**orf19.7816, Mitochondrial 37S ribosomal protein MRP51, Candida albicans**

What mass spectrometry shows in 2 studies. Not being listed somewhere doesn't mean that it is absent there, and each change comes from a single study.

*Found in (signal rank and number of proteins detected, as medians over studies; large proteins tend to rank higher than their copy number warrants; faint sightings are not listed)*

• cultured cells — rank 480 of 3300 (1 study)
• bone marrow-derived macrophages (Mus musculus with Candida albicans) — rank 3600 of 9300 (1 study)

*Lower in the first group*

• Candida albicans SC5314 cells | Lee medium vs YNB minimal medium | 3x (n=4)